# PC P-20:0_20:4

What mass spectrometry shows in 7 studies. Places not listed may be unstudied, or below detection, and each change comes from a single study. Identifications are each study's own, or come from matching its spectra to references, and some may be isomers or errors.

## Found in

• blood plasma (Mus musculus)	3 studies
• blood plasma (Homo sapiens)	1 study
• HT-1080 cells (Homo sapiens)	1 study
• heart (Mus musculus)	1 study
• heart ventricle (Mus musculus)	1 study

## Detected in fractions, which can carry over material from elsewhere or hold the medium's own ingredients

• skeletal muscle, mitochondria (Homo sapiens)	1 study
• kidney cortex, mitochondria (Rattus norvegicus)	1 study

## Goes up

• ventricles of approximately 20-week-old female FVB/N mice | dnPI3K transgene (homozygous) vs non-transgenic, females | 1.6-fold (n=11)

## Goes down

• blood plasma of 26-week-old female mice | alkylglycerol diet vs standard chow, in dilated cardiomyopathy | 1.6-fold (n=7)
• blood plasma of 26-week-old female mice | alkylglycerol diet vs standard chow, in non-transgenic mice | 2.9-fold (n=11)